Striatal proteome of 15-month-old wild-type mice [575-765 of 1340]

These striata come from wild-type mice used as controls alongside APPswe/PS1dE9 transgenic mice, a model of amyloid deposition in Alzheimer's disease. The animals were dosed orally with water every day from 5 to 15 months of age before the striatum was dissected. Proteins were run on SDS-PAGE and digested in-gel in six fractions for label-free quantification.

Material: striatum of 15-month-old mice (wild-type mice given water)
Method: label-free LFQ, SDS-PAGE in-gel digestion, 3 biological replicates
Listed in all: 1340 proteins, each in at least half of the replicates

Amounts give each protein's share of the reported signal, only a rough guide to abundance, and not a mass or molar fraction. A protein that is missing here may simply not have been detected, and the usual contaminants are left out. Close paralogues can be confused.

rank	gene name	description	amount (ppm)	detected in
575	Ndufa2	NADH dehydrogenase [ubiquinone] 1 alpha subcomplex subunit 2	130	3/3
576	Gng7	Guanine nucleotide-binding protein G(I)/G(S)/G(O) subunit gamma-7	130	2/3
577	Ctsb	Cathepsin B	130	3/3
578	Psmb5	Proteasome subunit beta type-5	130	3/3
579	Uqcrq	Cytochrome b-c1 complex subunit 8	130	3/3
580	Lypla2	Acyl-protein thioesterase 2	130	3/3
581	Phactr1	Phosphatase and actin regulator 1	130	2/3
582	Rbmx	RNA-binding motif protein, X chromosome	130	3/3
583	Rps4x	Small ribosomal subunit protein eS4	130	3/3
584	Bpnt1	3'(2'),5'-bisphosphate nucleotidase 1	130	3/3
585	Rpsa	Small ribosomal subunit protein uS2	130	2/3
586	Rpl12	Large ribosomal subunit protein uL11	130	3/3
587	Hnrnpa0	Heterogeneous nuclear ribonucleoprotein A0	130	3/3
588	Auh	Methylglutaconyl-CoA hydratase, mitochondrial	120	3/3
589	Cmpk1	UMP-CMP kinase	120	3/3
590	Rplp0	Large ribosomal subunit protein uL10	120	2/3
591	Vat1l	Synaptic vesicle membrane protein VAT-1 homolog-like	120	2/3
592	Psmd5	26S proteasome non-ATPase regulatory subunit 5	120	2/3
593	Hmgb1	High mobility group protein B1	120	3/3
594	Ddx5	Probable ATP-dependent RNA helicase DDX5	120	2/3
595	Lgi1	Leucine-rich glioma-inactivated protein 1	120	2/3
596	Mif	Macrophage migration inhibitory factor	120	2/3
597	Hint1	Adenosine 5'-monophosphoramidase HINT1	120	3/3
598	Rpl10/Rpl10l	Large ribosomal subunit protein uL16	120	3/3
599	Hsd17b10	3-hydroxyacyl-CoA dehydrogenase type-2	120	3/3
600	Arhgap1	Rho GTPase-activating protein 1	120	2/3
601	Cox5b	Cytochrome c oxidase subunit 5B, mitochondrial	120	3/3
602	Atp6v0c	V-type proton ATPase 16 kDa proteolipid subunit c	120	2/3
603	Myl6	Myosin light polypeptide 6	120	3/3
604	Psmb1	Proteasome subunit beta type-1	120	3/3
605	Bdh1	D-beta-hydroxybutyrate dehydrogenase, mitochondrial	120	3/3
606	Marcks	Myristoylated alanine-rich C-kinase substrate	120	2/3
607	Naxe	NAD(P)H-hydrate epimerase	120	3/3
608	Tf	Serotransferrin	120	2/3
609	Apoa1	Apolipoprotein A-I	120	3/3
610	Pcbp2	Poly(rC)-binding protein 2	120	3/3
611	Gphn	Gephyrin	110	2/3
612	Cyb5r3	NADH-cytochrome b5 reductase 3	110	2/3
613	Tln2	Talin-2	110	2/3
614	Ndufs8	NADH dehydrogenase [ubiquinone] iron-sulfur protein 8, mitochondrial	110	3/3
615	Snx3	Sorting nexin-3	110	3/3
616	Rab3c	Ras-related protein Rab-3C	110	3/3
617	Cndp2	Cytosolic non-specific dipeptidase	110	2/3
618	Dpysl3	Dihydropyrimidinase-related protein 3	110	2/3
619	Psmb6	Proteasome subunit beta type-6	110	3/3
620	Cfl2	Cofilin-2	110	3/3
621	Map1lc3a	Microtubule-associated protein 1 light chain 3 alpha	110	2/3
622	Pabpc1	Polyadenylate-binding protein 1	110	2/3
623	Ppa2	Inorganic pyrophosphatase 2, mitochondrial	110	3/3
624	Sgip1	SH3-containing GRB2-like protein 3-interacting protein 1	110	2/3
625	Slc6a3	Sodium-dependent dopamine transporter	110	2/3
626	Psma4	Proteasome subunit alpha type-4	110	3/3
627	Lap3	Cytosol aminopeptidase	110	2/3
628	Pgm2l1	Glucose 1,6-bisphosphate synthase	100	2/3
629	Rps3	Small ribosomal subunit protein uS3	100	3/3
630	Cdk5	Cyclin-dependent kinase 5	100	3/3
631	Aldh7a1	Alpha-aminoadipic semialdehyde dehydrogenase	100	2/3
632	Ndufa5	NADH dehydrogenase [ubiquinone] 1 alpha subcomplex subunit 5	100	3/3
633	Csnk2b	Casein kinase II subunit beta	100	3/3
634	Ranbp1	Ran-specific GTPase-activating protein	100	3/3
635	Ganab	Neutral alpha-glucosidase AB	100	2/3
636	Aars1	Alanine--tRNA ligase, cytoplasmic	100	2/3
637	Ass1	Argininosuccinate synthase	100	2/3
638	Cops4	COP9 signalosome complex subunit 4	100	3/3
639	Bphl	Serine hydrolase BPHL	100	3/3
640	Pdhx	Pyruvate dehydrogenase protein X component, mitochondrial	100	2/3
641	Prkar2a	cAMP-dependent protein kinase type II-alpha regulatory subunit	100	2/3
642	Ndufb5	NADH dehydrogenase [ubiquinone] 1 beta subcomplex subunit 5, mitochondrial	100	3/3
643	Prps1	Ribose-phosphate pyrophosphokinase 1	100	3/3
644	Dgkb	Diacylglycerol kinase beta	100	2/3
645	Nebl	LIM zinc-binding domain-containing Nebulette	100	2/3
646	App	Amyloid-beta precursor protein	100	2/3
647	Vapb	Vesicle-associated membrane protein-associated protein B	99	3/3
648	Bcas1	Breast carcinoma-amplified sequence 1 homolog	99	3/3
649	Rps19	Small ribosomal subunit protein eS19	99	3/3
650	Dlg1	Disks large homolog 1	99	2/3
651	Psmb4	Proteasome subunit beta type-4	97	3/3
652	Rps20	Small ribosomal subunit protein uS10	97	3/3
653	Aldh1l1	Cytosolic 10-formyltetrahydrofolate dehydrogenase	97	2/3
654	Scamp1	Secretory carrier-associated membrane protein 1	96	2/3
655	Tpt1	Translationally-controlled tumor protein	96	3/3
656	Psd3	PH and SEC7 domain-containing protein 3	95	2/3
657	Strn	Striatin	95	2/3
658	Mlf2	Myeloid leukemia factor 2	95	3/3
659	Rdx	Radixin	95	2/3
660	Atp5mk	ATP synthase F(0) complex subunit k, mitochondrial	94	3/3
661	Hibadh	3-hydroxyisobutyrate dehydrogenase, mitochondrial	94	3/3
662	Asrgl1	Isoaspartyl peptidase/L-asparaginase	94	3/3
663	Ppp1r9b	Neurabin-2	93	2/3
664	Ap3b2	AP-3 complex subunit beta-2	93	2/3
665	Pals2	Protein PALS2	93	2/3
666	Diras2	GTP-binding protein Di-Ras2	93	3/3
667	Hadha	Trifunctional enzyme subunit alpha, mitochondrial	93	2/3
668	Rufy3	Protein RUFY3	92	2/3
669	Negr1	Neuronal growth regulator 1	92	2/3
670	Set	Protein SET	92	2/3
671	Dusp3	Dual specificity protein phosphatase 3	92	3/3
672	Trim28	Transcription intermediary factor 1-beta	91	2/3
673	Lmna	Prelamin-A/C	91	2/3
674	Ahcy	Adenosylhomocysteinase	91	2/3
675	Psmd2	26S proteasome non-ATPase regulatory subunit 2	90	2/3
676	Epn1	Epsin-1	90	2/3
677	Syngr1	Synaptogyrin-1	90	2/3
678	Palm	Paralemmin-1	90	2/3
679	Adam22	Disintegrin and metalloproteinase domain-containing protein 22	90	2/3
680	Blmh	Bleomycin hydrolase	89	2/3
681	Vcan	Versican core protein	89	2/3
682	Rps9	Small ribosomal subunit protein uS4	89	3/3
683	Fxyd6	FXYD domain-containing ion transport regulator 6	88	3/3
684	Iars2	Isoleucine--tRNA ligase, mitochondrial	88	2/3
685	Tceal5	Transcription elongation factor A protein-like 5	88	3/3
686	Crip2	Cysteine-rich protein 2	88	2/3
687	Me3	NADP-dependent malic enzyme, mitochondrial	87	2/3
688	Vat1	Synaptic vesicle membrane protein VAT-1 homolog	87	2/3
689	Rida	2-iminobutanoate/2-iminopropanoate deaminase	87	3/3
690	Psmb7	Proteasome subunit beta type-7	86	3/3
691	Rps16	Small ribosomal subunit protein uS9	86	3/3
692	Psmb2	Proteasome subunit beta type-2	86	3/3
693	Map4	Microtubule-associated protein 4	86	2/3
694	Ddt	D-dopachrome decarboxylase	86	3/3
695	Ndrg4	Protein NDRG4	86	3/3
696	Pdcd6ip	Programmed cell death 6-interacting protein	86	2/3
697	Dnaja2	DnaJ homolog subfamily A member 2	86	2/3
698	Slc6a11	Sodium- and chloride-dependent GABA transporter 3	86	2/3
699	Npm1	Nucleophosmin	86	3/3
700	Fus	RNA-binding protein FUS	86	2/3
701	Sar1a	Small COPII coat GTPase SAR1A	85	3/3
702	Rpl26	Large ribosomal subunit protein uL24	85	2/3
703	Hyou1	Hypoxia up-regulated protein 1	85	2/3
704	Rab5a	Ras-related protein Rab-5A	85	3/3
705	Acat2	Acetyl-CoA acetyltransferase, cytosolic	85	3/3
706	Ndrg3	Protein NDRG3	85	3/3
707	Cox7a2	Cytochrome c oxidase subunit 7A2, mitochondrial	84	2/3
708	Arpc5	Actin-related protein 2/3 complex subunit 5	84	2/3
709	Pgp	Glycerol-3-phosphate phosphatase	84	2/3
710	Tom1l2	TOM1-like protein 2	84	2/3
711	Icam5	Intercellular adhesion molecule 5	84	2/3
712	Ppp3cb	Serine/threonine-protein phosphatase 2B catalytic subunit beta isoform	83	2/3
713	Rack1	Small ribosomal subunit protein RACK1	83	2/3
714	Sub1	Activated RNA polymerase II transcriptional coactivator p15	83	2/3
715	Kcnab2	Voltage-gated potassium channel subunit beta-2	83	3/3
716	Itpa	Inosine triphosphate pyrophosphatase	82	3/3
717	Naxd	ATP-dependent (S)-NAD(P)H-hydrate dehydratase	81	2/3
718	Ndufs5	NADH dehydrogenase [ubiquinone] iron-sulfur protein 5	81	3/3
719	Ncl	Nucleolin	81	2/3
720	Ndrg1	Protein NDRG1	81	3/3
721	Cpne5	Copine-5	81	2/3
722	Skp1	S-phase kinase-associated protein 1	81	3/3
723	Anks1b	Ankyrin repeat and sterile alpha motif domain-containing protein 1B	81	2/3
724	Slc6a1	Sodium- and chloride-dependent GABA transporter 1	80	2/3
725	Sptb	Spectrin beta chain, erythrocytic	80	2/3
726	Slc32a1	Vesicular inhibitory amino acid transporter	80	2/3
727	Eif4h	Eukaryotic translation initiation factor 4H	80	2/3
728	Ppfia3	Liprin-alpha-3	79	2/3
729	Ddc	Aromatic-L-amino-acid decarboxylase	78	2/3
730	Rgs7	Regulator of G-protein signaling 7	77	2/3
731	Prrt2	Proline-rich transmembrane protein 2	77	2/3
732	Git1	ARF GTPase-activating protein GIT1	77	2/3
733	Mtx2	Metaxin-2	77	3/3
734	Acsl6	Long-chain-fatty-acid--CoA ligase 6	77	2/3
735	Pgls	6-phosphogluconolactonase	76	3/3
736	Prnp	Major prion protein	76	2/3
737	Epdr1	Mammalian ependymin-related protein 1	76	3/3
738	Psmc4	26S proteasome regulatory subunit 6B	76	2/3
739	Yars1	Tyrosine--tRNA ligase, cytoplasmic	75	2/3
740	Psmd11	26S proteasome non-ATPase regulatory subunit 11	75	2/3
741	Lta4h	Leukotriene A-4 hydrolase	74	2/3
742	Grhpr	Glyoxylate reductase/hydroxypyruvate reductase	74	3/3
743	Purb	Transcriptional regulator protein Pur-beta	74	2/3
744	Rps5	Small ribosomal subunit protein uS7	73	2/3
745	Cadm4	Cell adhesion molecule 4	73	2/3
746	Cd47	Leukocyte surface antigen CD47	73	3/3
747	Tpd52	Tumor protein D52	73	3/3
748	Aspa	Aspartoacylase	73	3/3
749	Rpl29	Large ribosomal subunit protein eL29	73	3/3
750	Ctnnd2	Catenin delta-2	73	2/3
751	Rab5b	Ras-related protein Rab-5B	72	3/3
752	Gna11	Guanine nucleotide-binding protein subunit alpha-11	72	3/3
753	Ank3	Ankyrin-3	72	2/3
754	Ogt	UDP-N-acetylglucosamine--peptide N-acetylglucosaminyltransferase 110 kDa subunit	72	2/3
755	Septin9	Septin-9	71	2/3
756	Fahd2a	Oxaloacetate tautomerase Fahd2a, mitochondrial	71	3/3
757	Anxa7	Annexin A7	71	2/3
758	Mink1	Misshapen-like kinase 1	71	2/3
759	Tpp2	Tripeptidyl-peptidase 2	71	2/3
760	Gsn	Gelsolin	71	2/3
761	Dnpep	Aspartyl aminopeptidase	71	2/3
762	Ndufb6	NADH dehydrogenase [ubiquinone] 1 beta subcomplex subunit 6	70	3/3
763	Nherf1	Na(+)/H(+) exchange regulatory cofactor NHE-RF1	70	2/3
764	Septin4	Septin-4	70	2/3
765	Ddb1	DNA damage-binding protein 1	70	2/3